TG 18:2_30:2

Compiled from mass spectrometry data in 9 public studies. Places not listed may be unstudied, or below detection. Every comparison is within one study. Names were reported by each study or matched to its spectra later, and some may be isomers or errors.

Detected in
- blood plasma (Homo sapiens) [3 studies]
- blood serum (Homo sapiens) [1 study]
- umbilical cord blood plasma (Homo sapiens) [1 study]
- MCF-7 cells (Homo sapiens) [1 study]
- T-47D cells (Homo sapiens) [1 study]
- liver (Mus musculus) [1 study]
- white adipose tissue (Myotis lucifugus) [1 study]

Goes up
- TLR3 ligand (48 h) vs no ligand, both preloaded with acetylated LDL, in bone marrow-derived macrophages from male C57BL/6J mice: quantified only in TLR3 + AcLDL (n=4)
- TLR4 ligand (48 h) vs no ligand, both preloaded with acetylated LDL, in bone marrow-derived macrophages from male C57BL/6J mice: quantified only in TLR4 + AcLDL (n=4)
- TLR7 ligand (48 h) vs no ligand, both preloaded with acetylated LDL, in bone marrow-derived macrophages from male C57BL/6J mice: quantified only in TLR7 + AcLDL (n=4)

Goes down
- chronic 10% CCl4 vs olive oil control, in liver of adult male mice: 3.9-fold (n=6)
- palbociclib (200 nM, 7 days) vs DMSO, in human MCF-7 breast cancer cells: 1.5-fold (n=4)